surf4 Surfeit locus protein 4 in Danio rerio [Q7SZQ7]

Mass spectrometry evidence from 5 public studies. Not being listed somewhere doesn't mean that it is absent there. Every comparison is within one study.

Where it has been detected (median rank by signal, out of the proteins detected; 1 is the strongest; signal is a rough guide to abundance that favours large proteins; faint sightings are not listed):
  PAC2 cells	#1200 of 6400 (1 study)
  retina	#590 of 1300 (1 study)
  liver	#2000 of 5200 (1 study)
  larval trunk	#3400 of 5700 (1 study)
  embryo	#4000 of 7700 (1 study)

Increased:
  day 28 (late stationary phase) vs day 4 (early exponential phase) [zebrafish PAC2 embryonic cell line cultured cells]: 1.7× (n=3)
  day 18 (early stationary phase) vs day 7 (mid-exponential phase) [zebrafish PAC2 embryonic cell line cultured cells]: 1.6× (n=3)